== Oxidoreductase, aldo/keto reductase family (PP_3671), Pseudomonas putida [Q88GP7] ==

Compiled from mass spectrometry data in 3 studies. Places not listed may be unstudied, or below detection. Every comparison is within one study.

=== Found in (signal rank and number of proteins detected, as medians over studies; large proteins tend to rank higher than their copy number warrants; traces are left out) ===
  cultured cells | #1300 of 2800 (2 studies, 450 to 2200)

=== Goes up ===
  50 uM PQQ vs DMSO, start-phase culture, in Pseudomonas putida KT2440 cells: 1.6× (n=4)

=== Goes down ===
  gacA deletion vs parent strain, in engineered Pseudomonas putida KT2440 strain 2162 cells: 1.9× (n=4)
  isoprenol vs no isoprenol, in Pseudomonas putida KT2440 strain HGL0500 cultured in M9 glucose medium: quantified only in 0500 no isoprenol (n=3)